# LOC100274074 – Acetamidase/Formamidase family protein, Zea mays

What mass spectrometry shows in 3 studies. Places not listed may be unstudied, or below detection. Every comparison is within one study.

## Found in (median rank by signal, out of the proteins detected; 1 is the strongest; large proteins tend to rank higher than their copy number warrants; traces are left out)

* leaf  rank 330 of 1500 (2 studies, 320 to 340)
* root  rank 1300 of 5200 (1 study)

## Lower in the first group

* leaves of popcorn inbred line P2 (high nitrogen use efficiency) at V6 stage | low nitrogen (10% N) vs high nitrogen (100% N) | 2.3-fold (n=3)